Title: AHA3 (ATPase 3, plasma membrane-type), Arabidopsis thaliana [P20431]

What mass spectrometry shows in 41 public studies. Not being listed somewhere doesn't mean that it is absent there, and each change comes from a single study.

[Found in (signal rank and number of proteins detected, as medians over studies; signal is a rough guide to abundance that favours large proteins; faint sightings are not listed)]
- mature pollen	no. 820 of 3700 (1 study)
- leaf	no. 1300 of 3200 (6 studies, 440 to 2000)
- whole plant	no. 1900 of 4600 (5 studies, 1400 to 4800)
- cultured cells	no. 1700 of 3100 (2 studies, 1500 to 1900)
- rosette	no. 1900 of 3800 (3 studies, 1100 to 3900)
- seedling	no. 2300 of 4500 (10 studies, middle half 1500 to 3100)
- shoot	no. 2300 of 4400 (5 studies, 1400 to 4200)
- cell suspension culture	no. 2500 of 4800 (1 study)
- leaf epidermis (Arabidopsis thaliana with Fusarium graminearum)	no. 2300 of 3600 (1 study)
- leaf epidermis	no. 2400 of 3700 (1 study)
- root	no. 4000 of 6600 (5 studies, 340 to 4400)

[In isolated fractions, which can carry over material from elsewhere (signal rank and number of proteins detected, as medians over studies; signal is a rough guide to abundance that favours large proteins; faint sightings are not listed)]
- leaf, membranes	no. 64 of 1500 (1 study)
- root, plasma membrane	no. 190 of 4800 (1 study)
- inflorescence, nuclei-enriched extract	no. 330 of 3200 (1 study)
- cultured cells, clathrin-coated vesicles	no. 400 of 3400 (1 study)

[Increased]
- seeds of Arabidopsis thaliana accession Col-0 | imbibed (48 h) vs freshly harvested seeds, polysomal fraction | 3.8-fold (n=3)
- Arabidopsis thaliana Col-0 plants | carbon starvation vs control with carbon | 1.8-fold (n=4)

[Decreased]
- Arabidopsis thaliana plants | nitrogen starvation vs control with nitrogen, in atg7 knockout | 1.6-fold (n=4)

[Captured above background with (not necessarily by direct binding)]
- transgenic Arabidopsis thaliana seedlings expressing TurboID fusions, grown 16 days on 14N or 15N medium | BIN2-YFP-TurboID vs YFP-YFP-TurboID proximity labeling | 3.8-fold (n=2)
- streptavidin pull-downs from 5-day-old Arabidopsis thaliana whole seedlings | TurboID-YFP-LTI6b pull-down vs no-bait background control, in Col-0 | quantified only in Col-0 LTI6b bait (n=3)
- streptavidin pull-downs from biotin-treated Col-0 seedlings expressing TurboID-YFP-LTI6b vs streptavidin pull-downs from biotin-treated Col-0 seedlings without TurboID construct | TurboID-YFP-LTI6b pull-down vs untagged Col-0 background | quantified only in LTI6b in Col-0 (n=3)
- streptavidin pull-downs from biotin-treated rhm1-1 mutant seedlings expressing TurboID-YFP-LTI6b vs streptavidin pull-downs from biotin-treated rhm1-1 mutant seedlings without TurboID construct | TurboID-YFP-LTI6b pull-down vs untagged rhm1-1 background | 14-fold (n=3)